phzA2, Phenazine biosynthesis protein PhzA2, Pseudomonas aeruginosa

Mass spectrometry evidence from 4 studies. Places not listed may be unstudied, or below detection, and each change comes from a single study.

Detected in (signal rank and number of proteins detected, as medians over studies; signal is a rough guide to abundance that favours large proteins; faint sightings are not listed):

* cultured cells  #1300 of 3300 (4 studies, 640 to 1600)

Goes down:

* oxaborole-resistant mutant 5 vs wild type, in Pseudomonas aeruginosa cultured in LB medium to early stationary phase: 5.7× (n=4)
* oxaborole-resistant mutant 7 vs wild type, in Pseudomonas aeruginosa cultured in LB medium to early stationary phase: 5.6× (n=4)
* oxaborole-resistant mutant 10 vs wild type, in Pseudomonas aeruginosa cultured in LB medium to early stationary phase: 5.4× (n=4)
* oxaborole-resistant mutant 11 vs wild type, in Pseudomonas aeruginosa cultured in LB medium to early stationary phase: 3× (n=4)